== ZMO0776 (Methyltransferase type 12), Zymomonas mobilis ==

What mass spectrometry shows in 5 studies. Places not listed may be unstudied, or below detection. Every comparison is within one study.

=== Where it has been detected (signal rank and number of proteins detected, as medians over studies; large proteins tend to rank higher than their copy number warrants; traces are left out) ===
  cultured cells; #540 of 1500 (5 studies, 500 to 640)

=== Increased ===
  extracellular fraction (culture supernatant) of Zymomonas mobilis ZM4 expressing Caulobacter crescentus glycosyl hydrolase GH3 | sucrose-adapted growth vs glucose growth | 1.7× (n=3)

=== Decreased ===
  cell pellets of Zymomonas mobilis ZM4 expressing Caulobacter crescentus glycosyl hydrolase GH3 | cellobiose-adapted growth vs glucose growth | 2.1× (n=3)
  Zymomonas mobilis ZM4 cells grown in rich medium with glucose | aerobic vs anaerobic growth, rich medium, growth phase | 1.8× (n=3)
  Zymomonas mobilis ZM4 cells grown in rich medium with glucose | aerobic vs anaerobic growth, rich medium, stationary phase | 2.3× (n=3)
  Zymomonas mobilis ZM4 cultures grown anaerobically | 0.6 M ethanol vs untreated minimal medium | 1.5× (n=3)
  Zymomonas mobilis ZM4 cultures grown anaerobically | 0.8 M ethanol vs untreated minimal medium | 1.6× (n=3)
  Zymomonas mobilis ZM4 cultures grown anaerobically | 0.15 M isobutanol vs untreated minimal medium | 1.7× (n=4)